Title: OPR4 (12-oxo-phytodienoic acid reductase), Zea mays

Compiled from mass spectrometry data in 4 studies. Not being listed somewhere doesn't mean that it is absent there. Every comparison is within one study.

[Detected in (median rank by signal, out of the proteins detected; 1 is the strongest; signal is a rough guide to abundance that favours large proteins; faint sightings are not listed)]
- root  #560 of 3700 (2 studies, 260 to 860)
- root (Zea mays with Herbaspirillum seropedicae)  #670 of 1000 (1 study)

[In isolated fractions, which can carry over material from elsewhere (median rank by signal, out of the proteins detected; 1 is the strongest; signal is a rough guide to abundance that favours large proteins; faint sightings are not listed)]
- root apoplast, apoplastic fluid  #64 of 1200 (1 study)

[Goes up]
- live vs autoclaved Andropogon inoculum, both under ambient moisture — roots of greenhouse-grown maize plants inoculated with Andropogon virginicus soil rhizobiota — 1.6× (n=3)